**PF3D7_1104000, Phenylalanine--tRNA ligase beta subunit, Plasmodium falciparum**

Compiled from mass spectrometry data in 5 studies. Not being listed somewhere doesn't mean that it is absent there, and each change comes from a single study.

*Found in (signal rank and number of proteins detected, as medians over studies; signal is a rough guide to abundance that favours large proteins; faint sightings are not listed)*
- asexual blood stage (Plasmodium falciparum with Homo sapiens)	rank 520 of 5900 (1 study)
- stage V gametocytes	rank 450 of 2300 (1 study)
- cultured cells	rank 700 of 3800 (2 studies, 660 to 740)
- gametocytes	rank 1300 of 4300 (1 study)
- cultured cells (Plasmodium falciparum with Homo sapiens)	rank 990 of 2500 (1 study)

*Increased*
- asexual blood-stage Plasmodium falciparum 3D7 RBX1-HA DiCre parasites | rapamycin-induced RBX1 knockout vs DMSO, harvested at 44 h | 1.5× (n=5)